**CDC42EP3 – Cdc42 effector protein 3 in Homo sapiens [Q9UKI2]**

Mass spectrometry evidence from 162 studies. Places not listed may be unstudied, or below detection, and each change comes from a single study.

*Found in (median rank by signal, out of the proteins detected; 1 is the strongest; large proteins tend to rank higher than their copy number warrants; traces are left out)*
- cardiac organoids — #330 of 6600 (1 study)
- HFFF2 cells — #1200 of 6700 (1 study)
- SNU-387 cells — #1400 of 6300 (2 studies, 310 to 2600)
- mesenchymal stem cells — #1700 of 5400 (2 studies, 1300 to 2000)
- MRC-5 cells — #1900 of 5900 (1 study)
- MRC-5 cells (Homo sapiens with Simian adenovirus Y25 with Severe acute respiratory syndrome coronavirus 2) — #1900 of 5900 (1 study)
- skin fibroblasts — #1700 of 4400 (5 studies, 720 to 2700)
- 1BR3-hTERT cells — #2400 of 7400 (1 study)
- dermal fibroblasts — #2200 of 5800 (5 studies, 1200 to 3100)
- hTERT RPE-1 cells — #2600 of 7800 (2 studies, 2500 to 2600)
- fibroblasts (Homo sapiens with Murine respirovirus) — #2500 of 7300 (1 study)
- HFFF-TERT fibroblasts (Homo sapiens with human cytomegalovirus) — #2800 of 7300 (1 study)
- KGN cells — #2000 of 3800 (2 studies, 1600 to 2500)
- synovial fibroblasts — #2100 of 4100 (2 studies, 860 to 3400)
- HMC3 cells — #3000 of 8100 (2 studies, 2900 to 3100)
- fibroblasts — #2800 of 6800 (5 studies, 1700 to 4200)
- bone marrow mesenchymal progenitor cells — #2100 of 3500 (1 study)
- IMR-90 cells — #3000 of 7500 (1 study)
- HFFF-TERT fibroblasts — #2900 of 6900 (2 studies)
- mesangial cells — #3000 of 6800 (1 study)
- glioma stem cells — #3300 of 8500 (2 studies, 2600 to 4100)
- cancer-associated fibroblasts — #3000 of 6700 (2 studies, 2800 to 3200)
- myoblasts — #2100 of 3400 (1 study)
- bone marrow mesenchymal stromal cells — #2800 of 5800 (1 study)
- myotubes — #2600 of 4800 (1 study)
- iPSC-derived endothelial cells — #3100 of 6700 (1 study)
- dental pulp stem cells — #2500 of 4400 (1 study)
- BJ-5ta cells — #3000 of 6400 (1 study)
- coronary artery smooth muscle cells — #2300 of 3800 (1 study)
- myoblasts (Homo sapiens with Zika virus) — #2200 of 3300 (1 study)
- RPE1 cells — #2500 of 4300 (2 studies, 2100 to 3000)
- HFFF-TERT fibroblasts (Homo sapiens with Vaccinia virus) — #3200 of 6900 (2 studies, 3100 to 3300)
- ABC-1 cells — #2200 of 3300 (1 study)
- MIA PaCa-2 cells — #3200 of 6100 (1 study)
- induced hepatocytes — #3100 of 5900 (1 study)
- cardiac fibroblasts — #2600 of 3900 (1 study)
- SK-N-BE(2) cells — #3400 of 6800 (2 studies, 2800 to 4000)
- HFF-1 cells — #3500 of 7200 (2 studies, 3100 to 4000)
- foreskin fibroblasts — #3900 of 9000 (1 study)
- MD55A3 cells — #3700 of 7700 (1 study)
- 1321N1 cells — #4400 of 11000 (1 study)
- SaOS-2 cells — #3200 of 5400 (2 studies, 1700 to 4800)
- luminal progenitor cells — #3400 of 5800 (1 study)
- LX-2 cells — #3800 of 7300 (2 studies, 3000 to 4600)
- KCNR cells — #4200 of 8700 (1 study)
- MAST109 cells — #4200 of 8700 (1 study)
- A375 cells — #4100 of 8000 (5 studies, 2300 to 5500)
- HFFF-TERT fibroblasts (Homo sapiens with Human betaherpesvirus 5) — #3600 of 6200 (1 study)
- K029A cells — #3800 of 6600 (1 study)
- aortic smooth muscle cells — #3400 of 5300 (1 study)
- SK-N-BE(2)-C cells — #3200 of 4700 (1 study)
- EBC-1 cells — #4000 of 7100 (1 study)
- osteoblasts — #4000 of 7100 (1 study)
- HUVEC-CS cells — #3700 of 5900 (1 study)
- LPS141 cells — #4400 of 8200 (1 study)
- MDA-MB-231 cells — #4700 of 9300 (5 studies, 3500 to 5000)
- BE(2)-C cells — #4200 of 7400 (1 study)
- SW480 cells — #4600 of 8800 (2 studies, 3700 to 5500)
- SIG-M5 cells — #3900 of 5800 (1 study)
- MM6 cells — #4000 of 5900 (1 study)
- HEK293T cells — #4200 of 6700 (2 studies, 3800 to 4700)
- Mast97 cells — #4800 of 8700 (1 study)
- SH-SY5Y cells — #4800 of 8600 (6 studies, 1800 to 5700)
- iPSC-derived cardiomyocytes — #4100 of 6200 (5 studies, 2200 to 6000)
- A375R cells — #3900 of 5600 (1 study)
- GAMG cells — #4500 of 7400 (1 study)
- TIG-3 cells — #4300 of 6700 (1 study)
- bone marrow mesenchymal stem cells — #4500 of 7100 (1 study)
- HAP1 cells — #4800 of 7600 (3 studies, 4400 to 6200)
- H441 cells — #4900 of 7700 (2 studies, 4600 to 5100)
- HCT116 cells — #4800 of 7400 (1 study)
- MelJuSo cells — #4600 of 6700 (1 study)
- peripheral blood mononuclear cells — #4600 of 6600 (1 study)
- induced pluripotent stem cells — #5000 of 7900 (2 studies, 4900 to 5200)
- SW1990 cells — #4800 of 7000 (1 study)
- giant cell tumor of bone cells — #4900 of 7000 (1 study)
- MV4-11 cells — #5000 of 7400 (1 study)
- aortic endothelial cells — #5500 of 8600 (1 study)
- kidney tubular epithelial cells — #5900 of 9200 (1 study)
- blood outgrowth endothelial cells — #5600 of 8300 (1 study)
- embryoid bodies — #5900 of 9000 (1 study)
- lung endothelial cells — #5800 of 8500 (1 study)
- cardiac endothelial cells — #5800 of 8400 (1 study)
- embryonic stem cells — #6100 of 9000 (1 study)
- D283 Med cells — #6400 of 9600 (1 study)

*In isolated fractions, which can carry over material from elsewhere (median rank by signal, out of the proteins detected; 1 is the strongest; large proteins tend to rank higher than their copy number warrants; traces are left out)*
- fibroblasts, cytosol — #1700 of 6100 (1 study)
- fibroblasts, cytosol (Homo sapiens with Murine respirovirus) — #1700 of 5900 (1 study)

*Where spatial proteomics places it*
- nucleus (UniProt gives endomembrane system and cytoplasm) — NCI-H1568 cells, NCI-H2009 cells
- cytosol — NCI-H727 cells, SGBS preadipocytes
- plasma membrane (UniProt gives endomembrane system and cytoplasm) — fibroblasts

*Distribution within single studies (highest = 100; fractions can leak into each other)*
- autonomic ganglia cancer cell lines 100, pleura cancer cell lines 98, central nervous system cancer cell lines 77, soft tissue cancer cell lines 68, down to liver cancer cell lines 19
- BT-20 cells 100, HCC1143 cells 60, MDA-MB-157 cells 49, T47D cells 43, down to MCF7 cells 27
- MDA-MB-231 cells 100, HCC1599 cells 52, BT-549 cells 45, MDA-MB-468 cells 44, down to HCC2157 cells 25
- foreskin fibroblasts 100, embryoid bodies 40, embryonic stem cells 33
- foreskin fibroblasts 100, embryoid bodies 48, embryonic stem cells 23
- SEM cells 100, COG-LL-356h cells 79, SUP-B15 cells 75, TALL-104 cells 69, down to COG-LL-402h cells 9
- RPE1 cells 100, U2OS cells 27, HEK293T cells 12, HCT116 cells 9
- SNU-182 cells 100, SNU-387 cells 66, PH5CH hepatocytes 47, HLF cells 14, down to HuH-6 cells 8
- MIA PaCa-2 cells 100, Panc 10.05 cells 40, SW1990 cells 35, HPAC cells 23
- SNU-182 cells 100, SNU-387 cells 65, PH5CH cells 47, PH5CM-LTb1 cells 19, down to Huh-6 cells 8

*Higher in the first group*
- dexamethasone (1 µM, 48 h) vs untreated [human A549 lung adenocarcinoma cells]: 11x (n=4)
- osteogenic induction for 14 days vs growth medium (day 0), mock control cells [human ASC/TERT1 adipose-derived mesenchymal stem cells carrying an empty vector]: 3.2x (n=3)
- osteogenic induction for 14 days vs growth medium (day 0), control shRNA cells [human ASC/TERT1 adipose-derived mesenchymal stem cells carrying a control shRNA vector]: 1.5x (n=3)
- EBV infection (2 days) vs uninfected [primary B cells isolated from human peripheral blood and cultured]: 2.2x (n=3)
- Torin vs DMSO [cultured human cells (FamC set)]: 1.4x (n=4)
- embryoid bodies vs iPSCs [embryoid bodies differentiated from human hi12 iPSCs vs human hi12 induced pluripotent stem cells]: 1.5x (n=3)
- embryoid body differentiation vs undifferentiated stem cells [embryoid bodies differentiated from human HS980 embryonic stem cells vs human HS980 embryonic stem cells]: 2x (n=3)
- 5 µM FRB44 vs untreated [patient-derived GNS166 glioma stem cells cultured as adherent neural stem cell cultures]: 1.8x (n=4)
- MG132 (from 2 h after infection) vs no MG132, in vaccinia virus infection at 12 h [human HFFF-TERT fibroblasts]: 1.4x (n=3)
- day 60 vs day 5 of maturation, wild type [human iPSC-derived cardiomyocytes]: 6x (n=3)
- day 60 vs day 5 of maturation, cTnC D65A mutant [human iPSC-derived cardiomyocytes]: 7.5x (n=3)
- iPSC-derived endothelial cells (day 21) vs undifferentiated iPSCs [human iPSC-derived endothelial cells vs human induced pluripotent stem cells]: 8.2x (n=3)
- passage 0 vs day 17 of differentiation [human induced pluripotent stem cells differentiated into keratinocytes in culture]: 1.8x (n=5)
- day 4 of differentiation vs day 0 iPSCs [human Ff-I01 iPSCs differentiated into hepatocyte-like cells in 2D culture]: 2.4x (n=2)
- day 7 of differentiation vs day 0 iPSCs [human Ff-I01 iPSCs differentiated into hepatocyte-like cells in 2D culture]: 1.7x (n=3)
- day 17 of differentiation vs day 0 iPSCs [human Ff-I01 iPSCs differentiated into hepatocyte-like cells in 2D culture]: 2.4x (n=2)
- day 21 of differentiation vs day 0 iPSCs [human Ff-I01 iPSCs differentiated into hepatocyte-like cells in 2D culture]: 6x (n=3)
- pitavastatin plus GGPP vs pitavastatin alone, in BRAF-inhibitor resistant cells [human K029A melanoma cells]: 1.4x (n=3)
- autoimmune hepatitis vs metabolic dysfunction-associated steatotic liver disease [liver tissue of adults]: 1.8x (n=15)
- radioresistant vs parental (radiosensitive) [human MDA-MB-231 triple-negative breast cancer cells]: 1.9x (n=3)
- VZV infection (30 h) vs uninfected [human SK-N-BE2 neuroblastoma cells]: 1.5x (n=4)
- 1 nM R1881 for 14 h vs DMSO [human VCaP prostate cancer cells after 2 days in hormone-deprived medium]: 3.4x (n=3)
- 1 nM R1881 for 28 h vs DMSO [human VCaP prostate cancer cells after 2 days in hormone-deprived medium]: 2.4x (n=3)

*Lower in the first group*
- thalidomide-degrader-resistant vs parental [human A1847 ovarian cancer cells]: 1.9x (n=4)
- HIV-1 and SARS-CoV-2 co-infection vs mock [primary human brain astrocytes cultured from healthy cortical tissue]: 1.4x (n=3)
- Torin plus CK2 inhibitor vs Torin alone [cultured human cells (FamC set)]: 2.1x (n=4)
- Torin plus ATR inhibitor vs Torin alone [cultured human cells (FamC set)]: 2.2x (n=4)
- HSV-1 infection 36 h vs 0 h [human gingival fibroblasts cultured in vitro]: 4.9x (n=3)
- HSV-1 infection 48 h vs 0 h [human gingival fibroblasts cultured in vitro]: 5x (n=3)
- HSV-1 infection 72 h vs 0 h [human gingival fibroblasts cultured in vitro]: 3.7x (n=3)
- HCMV infection (48 h) vs mock, in wild-type cells [human HFF-1 foreskin fibroblasts]: 2.4x (n=4)
- HCMV infection (72 h) vs mock, in wild-type cells [human HFF-1 foreskin fibroblasts]: 2.4x (n=4)
- HCMV infection (72 h) vs mock, in ZAP knockout cells [human HFF-1 foreskin fibroblasts]: 2.1x (n=4)
- monkeypox virus infection (24 h) vs mock infection (24 h) [human HFF-1 foreskin fibroblast cells]: quantified only in mock 24 h (n=5)
- vaccinia virus 6 h vs 18 h mock [human HFFF-TERT fibroblasts]: 1.4x (n=3)
- vaccinia virus 8 h vs 18 h mock [human HFFF-TERT fibroblasts]: 1.6x (n=3)
- vaccinia virus 12 h vs 18 h mock [human HFFF-TERT fibroblasts]: 2.1x (n=3)
- vaccinia virus 18 h vs 18 h mock [human HFFF-TERT fibroblasts]: 2.7x (n=3)
- vaccinia virus vs mock, both with AraC for 6 h [human HFFF-TERT fibroblasts]: 1.4x (n=3)
- MVA infection (8 h) vs mock-infected [human HFFF-TERT telomerase-immortalised foreskin fibroblasts]: 1.9x (n=2)
- MVA infection (12 h) vs mock-infected [human HFFF-TERT telomerase-immortalised foreskin fibroblasts]: 2.4x (n=2)
- MVA infection (18 h) vs mock-infected [human HFFF-TERT telomerase-immortalised foreskin fibroblasts]: 2.8x (n=2)
- MVA infection with cytosine arabinoside (18 h) vs mock-infected [human HFFF-TERT telomerase-immortalised foreskin fibroblasts]: 3x (n=2)
- heat-inactivated MVA (18 h) vs mock-infected [human HFFF-TERT telomerase-immortalised foreskin fibroblasts]: 1.9x (n=2)
- narciclasine (24 h) vs DMSO [human HMC3 microglial cells]: 2.8x (n=3)
- Torin2 (24 h) vs DMSO [human HMC3 microglial cells]: 3.2x (n=3)
- PSTK knockout vs wild type [human HT-1080 cells]: 1.8x (n=5)
- PSTK knockout vs wild type, both treated with BSO [human HT-1080 cells]: 2x (n=5)
- hydrogen peroxide (2 h, lysed 24 h later) vs untreated [proliferative early-passage human IMR90 lung fibroblasts]: 1.9x (n=3)
- day 1 vs day 0 of neuronal differentiation [H9 human embryonic stem cells differentiating into induced neurons by NGN2 induction]: 3.1x (n=2)
- day 2 vs day 0 of neuronal differentiation [H9 human embryonic stem cells differentiating into induced neurons by NGN2 induction]: 3.8x (n=2)
- day 4 vs day 0 of neuronal differentiation [H9 human embryonic stem cells differentiating into induced neurons by NGN2 induction]: 5.2x (n=2)
- day 6 vs day 0 of neuronal differentiation [H9 human embryonic stem cells differentiating into induced neurons by NGN2 induction]: 5.5x (n=2); this study has 3 more such comparisons
- day 14 of neuronal induction vs undifferentiated iPSCs [human iPSC-derived cells carrying doxycycline-inducible NGN2, cultured feeder-free]: 2.4x (n=3)
- iPSC 201B7 vs parental dermal fibroblasts [human induced pluripotent stem cells 201B7 vs human dermal fibroblasts HDF1388 in culture]: 8.6x (n=3)
- day 3 of neuronal differentiation vs undifferentiated iPSCs [human KOLF2.1J iPSCs differentiated into neurons in culture]: 3x (n=5)
- day 14 of neuronal differentiation vs undifferentiated iPSCs [human KOLF2.1J iPSCs differentiated into neurons in culture]: 3x (n=5)
- day 13 of differentiation vs day 0 iPSCs [human Ff-I01 iPSCs differentiated into hepatocyte-like cells in 2D culture]: 2.5x (n=3)
- pitavastatin (24 h) vs DMSO, in BRAF-inhibitor resistant cells [human K029A melanoma cells]: 1.3x (n=3)
- chronic BRAF-inhibitor resistant vs parental, both DMSO-treated [human K029A melanoma cells]: 3.5x (n=3)
- 50 µM forskolin (24 h) vs ethanol solvent control [human KGN granulosa tumor cells]: 2.3x (n=3)
- differentiation day 1 (24 h) vs proliferating myoblasts (day -1) [immortalized human KM155C25 skeletal muscle satellite cells]: 1.5x (n=3)
- differentiation day 2 (48 h) vs proliferating myoblasts (day -1) [immortalized human KM155C25 skeletal muscle satellite cells]: 1.8x (n=3)
- differentiation day 3 (72 h) vs proliferating myoblasts (day -1) [immortalized human KM155C25 skeletal muscle satellite cells]: 1.9x (n=3)
- differentiation day 4 (96 h) vs proliferating myoblasts (day -1) [immortalized human KM155C25 skeletal muscle satellite cells]: 2.1x (n=3)
- WEHI-092 (10 µM, 24 h) vs DMSO [human MDA-MB-231 breast cancer cells]: 1.5x (n=5)
- WEHI-092 (6 h) vs DMSO [human MDA-MB-231 breast cancer cells]: 1.7x (n=5)
- WEHI-092 (24 h) vs DMSO [human MDA-MB-231 breast cancer cells]: 1.5x (n=5)
- FT709 (10 µM, 24 h) vs DMSO [human MiaPaCa-2 pancreatic cancer cells]: 1.5x (n=6)
- IGF1 supplementation vs none, day 10 of differentiation [primary human myotubes differentiated in culture from skeletal muscle myoblasts in serum-free medium]: 2.5x (n=4)
- day 10 vs day 1 of differentiation, without IGF1 [primary human myotubes differentiated in culture from skeletal muscle myoblasts in serum-free medium]: 2.5x (n=4)
- day 10 vs day 1 of differentiation, with IGF1 [primary human myotubes differentiated in culture from skeletal muscle myoblasts in serum-free medium]: 5.4x (n=4)
- compound T (48 h) vs DMSO [human NCI-H660 cells]: quantified only in H660 DMSO (n=3)
- doxycycline-induced CDS2 knockout vs DMSO vehicle [human OMM2.5 uveal melanoma cells expressing Cas9 with a doxycycline-inducible CDS2 sgRNA]: 1.6x (n=3)
- sotorasib plus JWJ-01-306 vs sotorasib alone (3 days) [human pancreatic ductal adenocarcinoma cells]: 1.6x (n=3)
- JWJ-01-306 (5 days) vs DMSO [human pancreatic ductal adenocarcinoma cells]: 1.7x (n=3)
- sotorasib plus JWJ-01-306 vs sotorasib alone (5 days) [human pancreatic ductal adenocarcinoma cells]: 2.3x (n=3)
- day 3 vs day 0 of neuronal induction, 2D culture [human ReNcell neural stem cells differentiated into neurons]: 4.5x (n=2)
- day 8 vs day 0 of neuronal induction, 2D culture [human ReNcell neural stem cells differentiated into neurons]: 3.1x (n=2)
- day 18 vs day 0 of neuronal induction, 2D culture [human ReNcell neural stem cells differentiated into neurons]: 4.3x (n=2)
- day 3 vs day 0 of neuronal induction, 3D culture [human ReNcell neural stem cells differentiated into neurons]: 3.1x (n=2); this study has 2 more such comparisons
- differentiation for 10 days vs undifferentiated, wild type [human SH-SY5Y neuroblastoma cells]: 4.2x (n=3)
- temozolomide for 6 days vs untreated [human U251 glioblastoma cells under continuous temozolomide treatment]: 2.1x (n=5)

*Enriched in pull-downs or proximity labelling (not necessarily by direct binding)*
- wild-type KRAS PhastID pull-down vs no-bait control [PhastID proximity-labeling streptavidin pull-downs from human A549 cells]: 15x (n=3)
- KRAS G12D PhastID pull-down vs no-bait control [PhastID proximity-labeling streptavidin pull-downs from human A549 cells]: 5.8x (n=3)
- KRAS G12V PhastID pull-down vs no-bait control [PhastID proximity-labeling streptavidin pull-downs from human A549 cells]: 2.7x (n=3)
- CD9-TurboID vs cytosolic TurboID, 30 min biotin [streptavidin pull-downs of biotinylated proteins from CD9-knockout human A549 lung epithelial cells]: quantified only in CD9 uninfected 30 min (n=3)
- CD9-TurboID vs cytosolic TurboID, 60 min biotin [streptavidin pull-downs of biotinylated proteins from CD9-knockout human A549 lung epithelial cells]: quantified only in CD9 uninfected 60 min (n=3)
- CD9-TurboID vs cytosolic TurboID, 240 min biotin [streptavidin pull-downs of biotinylated proteins from CD9-knockout human A549 lung epithelial cells]: quantified only in CD9 uninfected 240 min (n=3)
- LYN-miniTurbo pull-down vs GFP-miniTurbo, both DMSO [streptavidin pull-downs of miniTurbo proximity labelling in human Flp-In T-REx 293 cells]: 37x (n=3)
- TYK2-TurboID vs TurboID-GFP-NES, no IFN-α2 [streptavidin pull-downs of biotinylated proteins from human MRC-5/hTERT lung fibroblasts expressing TurboID fusions]: 12x (n=3)
- TYK2-TurboID vs TurboID-GFP-NES, both with IFN-α2 for 20 min [streptavidin pull-downs of biotinylated proteins from human MRC-5/hTERT lung fibroblasts expressing TurboID fusions]: 6.6x (n=3)
- TYK2-TurboID vs TurboID-GFP-NES, both with IFN-α2 for 120 min [streptavidin pull-downs of biotinylated proteins from human MRC-5/hTERT lung fibroblasts expressing TurboID fusions]: 9.1x (n=3)

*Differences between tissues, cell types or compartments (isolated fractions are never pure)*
- cultured fibroblasts vs cultured keratinocytes [Homo sapiens]: quantified only in fibroblasts (n=5)
- foreskin fibroblasts vs H9 embryonic stem cells [Homo sapiens]: 3x higher (n=3)
- foreskin fibroblasts vs HS980 embryonic stem cells [Homo sapiens]: 4.3x higher (n=3)
- HepG2 cells vs PH5CH hepatocytes [Homo sapiens]: quantified only in PH5CH (n=3)
- HLE cells vs PH5CH hepatocytes [Homo sapiens]: 3.8x lower (n=3)

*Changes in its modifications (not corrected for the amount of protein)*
- S100 phosphorylation (Q9UKI2): 10% serum (10 min) vs untreated [human BT-474 cells]: 2.1x higher (n=4)
- S100 phosphorylation (Q9UKI2): 10% serum (10 min) vs untreated [human DLD-1 cells]: 2.6x higher (n=4)
- S100 phosphorylation (Q9UKI2): MRTX1257 (24 h) vs DMSO [human NCI-H358 lung cancer cells]: 1.7x lower (n=4)
- S100 phosphorylation (Q9UKI2): brigatinib (2.5 µM, 1 h) vs untreated [human OVCAR-8 ovarian cancer cells]: 1.6x lower (n=3)
- S100 phosphorylation (Q9UKI2): USP7 inhibitor (2 h) vs untreated [human retinal pigment epithelial cells]: 2x higher (n=3)
- S100 phosphorylation (Q9UKI2): USP7 inhibitor (4 h) vs untreated [human retinal pigment epithelial cells]: 1.8x higher (n=2)
- S100 phosphorylation (Q9UKI2): okadaic acid vs untreated [human retinal pigment epithelial cells]: 1.4x higher (n=3)
- S100 phosphorylation (Q9UKI2): DYRK1B-SFB overexpression (doxycycline, 36 h) vs DYRK1B control line [human RPE1 epithelial cells]: 1.8x higher (n=2)
- S100 phosphorylation (Q9UKI2): trametinib (1 µM, 2 h) vs DMSO [human WM239a melanoma cells stably expressing BRAF V600E]: 3.2x lower (n=4)
- S108 phosphorylation (Q9UKI2): 10% serum (10 min) vs untreated [human cardiac myocytes (HCM) in culture]: 1.9x lower (n=4)
- S108 phosphorylation (Q9UKI2): 10% serum (10 min) vs untreated [human ML-1 cells]: 1.9x lower (n=4)
- S108 phosphorylation (Q9UKI2): cisplatin for 24 h vs untreated, V5 control cells [human OVCAR5 ovarian cancer cells]: 3.9x lower (n=4)
- S108 phosphorylation (Q9UKI2): cisplatin for 24 h vs untreated, V5-CT45 cells [human OVCAR5 ovarian cancer cells]: quantified only in CT45 untreated (n=4)
- S108 phosphorylation (Q9UKI2): 2 µM rosiglitazone vs solvent control [differentiated human SGBS adipocytes at day 12]: 5.1x lower (n=4)
- S124 phosphorylation (Q9UKI2): 10% serum (10 min) vs untreated [human cardiac myocytes (HCM) in culture]: 3.2x higher (n=4)
- S134 phosphorylation (Q9UKI2): cisplatin for 24 h vs untreated, V5 control cells [human OVCAR5 ovarian cancer cells]: quantified only in V5 untreated (n=4)
- S134 phosphorylation (Q9UKI2): DYRK1B-SFB overexpression (doxycycline, 36 h) vs DYRK1B control line [human RPE1 epithelial cells]: 1.8x higher (n=2)
- S144 phosphorylation (Q9UKI2): 30 min anti-IgM stimulation vs unstimulated, both with DMSO solvent [human BL-2 Burkitt lymphoma cells]: 2.5x higher (n=2)
- S144 phosphorylation (Q9UKI2): 10% serum (10 min) vs untreated [human BT-474 cells]: 1.5x higher (n=4)
- S144 phosphorylation (Q9UKI2): 10% serum (10 min) vs untreated [human DLD-1 cells]: 2.8x higher (n=4)
- S144 phosphorylation (Q9UKI2): MRTX1257 (72 h) vs DMSO [human NCI-H358 lung cancer cells]: 2x higher (n=4)
- S144 phosphorylation (Q9UKI2): 10% serum (10 min) vs untreated [human MIA PaCa-2 cells]: 1.9x higher (n=4)
- S144 phosphorylation (Q9UKI2): USP7 inhibitor (2 h) vs untreated [human retinal pigment epithelial cells]: 2.4x lower (n=3)
- S144 phosphorylation (Q9UKI2): USP7 inhibitor (4 h) vs untreated [human retinal pigment epithelial cells]: 1.8x lower (n=2)
- S144 phosphorylation (Q9UKI2): okadaic acid vs untreated [human retinal pigment epithelial cells]: 1.7x higher (n=3)
- S144 phosphorylation (Q9UKI2): DYRK1A(WT)-SFB overexpression vs parental [human RPE-1 retinal pigment epithelial cells]: 1.6x higher (n=4)
- S144 phosphorylation (Q9UKI2): kinase-dead DYRK1A(K188R)-SFB vs wild-type DYRK1A-SFB overexpression [human RPE-1 retinal pigment epithelial cells]: 1.5x lower (n=4)
- S144 phosphorylation (Q9UKI2): differentiated adipocytes (solvent) vs preadipocytes [differentiated human SGBS adipocytes at day 12 vs human SGBS preadipocytes]: 2.3x lower (n=4)
- S27 phosphorylation (Q9UKI2): CRP-XL (10 µg/ml, 5 min) vs resting [washed blood platelets from healthy adult volunteers]: 11x higher (n=5)
- S27 phosphorylation (Q9UKI2): 10% serum (10 min) vs untreated [human BT-474 cells]: 4.9x higher (n=4)
- S27 phosphorylation (Q9UKI2): 10% serum (10 min) vs untreated [human cardiac myocytes (HCM) in culture]: 5.7x higher (n=4)
- S27 phosphorylation (Q9UKI2): 10% serum (10 min) vs untreated [human DLD-1 cells]: 26x higher (n=4)
- S27 phosphorylation (Q9UKI2): 10% serum (10 min) vs untreated [human ML-1 cells]: 3.5x higher (n=4)
- S32 phosphorylation (Q9UKI2): 10% serum (10 min) vs untreated [human DLD-1 cells]: 4.8x higher (n=4)
- S89 phosphorylation (Q9UKI2): hypoxia and glucose deprivation vs normoxia and glucose-replete [human 5637 bladder cancer cells]: 2.1x higher (n=3)
- S89 phosphorylation (Q9UKI2): CRP-XL (10 µg/ml, 5 min) vs resting [washed blood platelets from healthy adult volunteers]: 1.8x higher (n=5)
- S89 phosphorylation (Q9UKI2): 10% serum (10 min) vs untreated [human DLD-1 cells]: 2.3x higher (n=4)
- S89 phosphorylation (Q9UKI2): 10% serum (10 min) vs untreated [human HaCaT cells]: 1.8x higher (n=4)
- S89 phosphorylation (Q9UKI2): 10% serum (10 min) vs untreated [human ML-1 cells]: 1.9x higher (n=4)
- S89 phosphorylation (Q9UKI2): cisplatin for 24 h vs untreated, V5-CT45 cells [human OVCAR5 ovarian cancer cells]: 1.7x lower (n=4)
- S89 phosphorylation (Q9UKI2): USP7 inhibitor (4 h) vs untreated [human retinal pigment epithelial cells]: 1.4x higher (n=2)
- S89 phosphorylation (Q9UKI2): DYRK1B-SFB overexpression (doxycycline, 36 h) vs DYRK1B control line [human RPE1 epithelial cells]: 5.3x higher (n=2)
- S89 phosphorylation (Q9UKI2): 2 µM rosiglitazone vs solvent control [differentiated human SGBS adipocytes at day 12]: 3.6x lower (n=4)
- S89 phosphorylation (Q9UKI2): hypertonic shock for 5 min vs untreated control [human WTC11 induced pluripotent stem cells in pluripotency medium]: 4.7x higher (n=4)
- S91 phosphorylation (Q9UKI2): MRTX1257 (72 h) vs DMSO [human NCI-H358 lung cancer cells]: 1.7x higher (n=4)
- T90 phosphorylation (Q9UKI2): MRTX1257 (72 h) vs DMSO [human NCI-H358 lung cancer cells]: 1.6x higher (n=4)
- T96 phosphorylation (Q9UKI2): 2 µM rosiglitazone vs solvent control [differentiated human SGBS adipocytes at day 12]: 3.7x lower (n=4)